== DG 37:2 ==

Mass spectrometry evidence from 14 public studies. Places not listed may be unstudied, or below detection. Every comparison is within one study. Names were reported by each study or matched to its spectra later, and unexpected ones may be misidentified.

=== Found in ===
skeletal muscle (Mus musculus): 2 studies
blood plasma (Homo sapiens): 1 study
subcutaneous adipose tissue (Homo sapiens): 1 study
liver (Homo sapiens): 1 study
prostate (Homo sapiens): 1 study
sciatic nerve (Mus musculus): 1 study
epididymal adipose tissue (Mus musculus): 1 study
liver (Mus musculus): 1 study
cecum (Mus musculus): 1 study
cecum (Mus musculus with Bacteroides thetaiotaomicron): 1 study
inguinal adipose tissue (Mus musculus): 1 study
perigonadal adipose tissue (Mus musculus): 1 study
blood plasma (Rattus norvegicus): 1 study
supraspinatus muscle (Rattus norvegicus): 1 study
distal colon (Rattus norvegicus): 1 study
colon (Rattus norvegicus): 1 study
intestinal neoplasm (Rattus norvegicus): 1 study

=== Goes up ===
sciatic nerve of mice | db/db diabetic vs db/m control | 1.6× (n=10)